**Cer 18:1;O2/18:1**

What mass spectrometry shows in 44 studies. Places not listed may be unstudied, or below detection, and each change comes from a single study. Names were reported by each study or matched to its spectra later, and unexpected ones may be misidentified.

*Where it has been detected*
- blood plasma (Homo sapiens)  6 studies
- feces (Homo sapiens)  3 studies
- liver (Mus musculus)  3 studies
- blood serum (Homo sapiens)  2 studies
- Th17 cells (Homo sapiens)  2 studies
- feces (Mus musculus)  2 studies
- head (Drosophila melanogaster)  1 study
- Huh-7 Lok cells (Homo sapiens)  1 study
- lung fibroblasts (Homo sapiens)  1 study
- dermal fibroblasts (Homo sapiens)  1 study
- cerebrospinal fluid (Homo sapiens)  1 study
- jejunum lumen (Homo sapiens)  1 study
- melanoma xenograft tumor (Homo sapiens with Mus musculus)  1 study
- esophagus (Homo sapiens)  1 study
- bone (Homo sapiens)  1 study
- brain organoids (Homo sapiens)  1 study
- blood (Homo sapiens)  1 study
- MCF-7 cells (Homo sapiens)  1 study
- T-47D cells (Homo sapiens)  1 study
- skeletal muscle (Mus musculus)  1 study
- lung (Mus musculus)  1 study
- cecum (Mus musculus)  1 study
- cecum (Mus musculus with Bacteroides thetaiotaomicron)  1 study
- blood serum (Mus musculus)  1 study
- bone marrow-derived macrophages (Mus musculus)  1 study
- liver tumor (Mus musculus)  1 study
- cortical neurons (Mus musculus)  1 study
- ear skin (Mus musculus)  1 study
- paw skin (Mus musculus)  1 study
- CD4+ T cells (Mus musculus)  1 study
- white adipose tissue (Myotis lucifugus)  1 study
- feces (microbial community with Homo sapiens)  1 study

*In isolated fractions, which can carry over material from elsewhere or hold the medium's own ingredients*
- corpus luteum, lipid droplets (Bos taurus)  1 study
- adipocytes, culture medium (Homo sapiens)  1 study
- adipocyte and ovarian cancer co-culture, culture medium (Homo sapiens)  1 study
- SH-SY5Y cells, endolysosomes (Homo sapiens)  1 study
- U2OS cells, mitochondria (Homo sapiens)  1 study
- U2OS cells, SMA-solubilized mitochondrial membranes (Homo sapiens)  1 study
- spinal cord, myelin (Mus musculus)  1 study
- heart, mitochondria (Mus musculus)  1 study

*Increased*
- high-fat diet vs chow diet, both with plain water [serum of adult male C57BL/6 mice]: 2.2× (n=11)
- Spade vs wild type at 10 weeks [ear skin of mice at 10 weeks of age]: 2× (n=3)
- switch to control diet vs continued serine/glycine-depleted diet [paw skin of aged male C57BL/6J mice]: 2.1× (n=5)

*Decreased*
- TLR4 ligand vs untreated, in IFNAR knockout cells [bone marrow-derived macrophages from C57BL/6J mice, IFNAR knockout]: quantified only in untreated (n=4)
- PTEN and TP53 knockout vs wild type, both 4 months old [human iPSC-derived brain organoids]: 2.5× (n=5)
- spt deletion vs wild type [Bacteroides thetaiotaomicron VPI-5482 cultures grown in minimal medium with lactose]: 35000× (n=3)
- GOLPH3 overexpression vs untreated [human dermal fibroblasts]: 1.9× (n=3)